Glutamate dehydrogenase (glud1) in Xenopus tropicalis [Q5XGI4]

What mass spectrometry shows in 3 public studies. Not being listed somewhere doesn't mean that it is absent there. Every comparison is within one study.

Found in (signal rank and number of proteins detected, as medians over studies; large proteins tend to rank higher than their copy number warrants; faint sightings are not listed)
  back skin | no. 12 of 2100 (1 study)
  toe tip | no. 25 of 2300 (1 study)
  toe tip with claw | no. 85 of 2100 (1 study)
  stratum corneum | no. 150 of 290 (1 study)

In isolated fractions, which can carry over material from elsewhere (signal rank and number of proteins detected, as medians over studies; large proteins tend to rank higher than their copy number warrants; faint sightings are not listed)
  skin, stratum corneum | no. 55 of 1200 (1 study)

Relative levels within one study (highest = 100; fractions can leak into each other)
  back skin 100, toe tip 21, toe tip with claw 9

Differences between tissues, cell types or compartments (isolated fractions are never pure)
  clawless outer toe tips vs back skin, in Xenopus tropicalis: 4.7x lower (n=3)
  clawed inner toe tips vs back skin, in Xenopus tropicalis: 10x lower (n=3)